**HTH-type transcriptional repressor BdcR (bdcR) in Escherichia coli**

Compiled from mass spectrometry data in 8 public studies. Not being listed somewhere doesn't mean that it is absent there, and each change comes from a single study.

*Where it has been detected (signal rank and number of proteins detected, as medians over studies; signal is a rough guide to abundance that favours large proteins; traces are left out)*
biofilm	rank 1100 of 2400 (1 study)
cultured cells	rank 1400 of 2400 (6 studies, 740 to 1700)
cultured cells (Escherichia coli with Escherichia virus T7)	rank 1700 of 2700 (1 study)